Title: S100 calcium binding protein A16 (S100a16) in Rattus norvegicus [B0BMX3]

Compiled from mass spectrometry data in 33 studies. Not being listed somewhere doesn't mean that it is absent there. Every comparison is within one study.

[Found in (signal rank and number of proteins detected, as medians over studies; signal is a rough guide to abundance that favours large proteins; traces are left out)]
- bronchoalveolar lavage fluid; #350 of 1100 (1 study)
- spinal cord; #1100 of 6700 (2 studies, 730 to 1400)
- spinal dorsal horn; #680 of 1700 (1 study)
- glomerulus; #1300 of 6200 (1 study)
- colon; #850 of 1800 (1 study)
- brain; #1400 of 3300 (3 studies, 890 to 1500)
- cerebellar white matter; #1800 of 4900 (1 study)
- neocortex; #1600 of 3300 (1 study)
- hippocampus; #2000 of 5200 (6 studies, 1400 to 2600)
- lung; #2600 of 7600 (2 studies, 2200 to 3000)
- submandibular gland; #2100 of 4700 (1 study)
- left atrium; #2300 of 5600 (1 study)
- medial amygdala; #2200 of 4500 (1 study)
- cerebellum molecular layer; #2400 of 5100 (1 study)
- right atrium; #2700 of 5700 (1 study)
- cardiomyocytes; #2300 of 4000 (1 study)
- left ventricle; #2700 of 5400 (1 study)
- heart; #2200 of 3300 (2 studies, 1400 to 3100)
- trigeminal ganglion; #2700 of 4800 (1 study)
- right ventricle; #2900 of 5300 (1 study)
- cortical neurons; #2700 of 4700 (1 study)
- frontal cortex; #3300 of 5800 (2 studies, 2800 to 3700)
- kidney tubules; #4000 of 5900 (1 study)
- neurointermediate lobe of pituitary; #4500 of 7400 (2 studies, 4500 to 4600)
- bone marrow mesenchymal stromal cells; #5000 of 7300 (1 study)

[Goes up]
- hippocampus of young (1.5-month-old) male rats | NHE6 knockout vs wild type | 1.5-fold (n=7)
- hippocampus of 8.5-month-old male rats | NHE6 knockout vs wild type | 1.6-fold (n=7)
- membrane-enriched fraction of rat L6 myoblast cell line differentiated into myotubes | 7-day myotubes vs undifferentiated myoblasts | 1.5-fold (n=3)

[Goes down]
- angiotumoroids of primary rat breast tumor cells co-cultured with adipose-derived microvascular fragments in low-attachment culture vs spheroids of rat adipose-derived microvascular fragments grown in low-attachment culture | angiotumoroid (tumor cells plus microvascular fragments) vs microvascular fragment spheroid | 1.7-fold (n=4)

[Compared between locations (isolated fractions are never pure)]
- Rattus norvegicus | brain vs liver | quantified only in brain (n=3)
- Rattus norvegicus | tubules vs glomeruli, after ex vivo perifusion | 11-fold lower (n=3)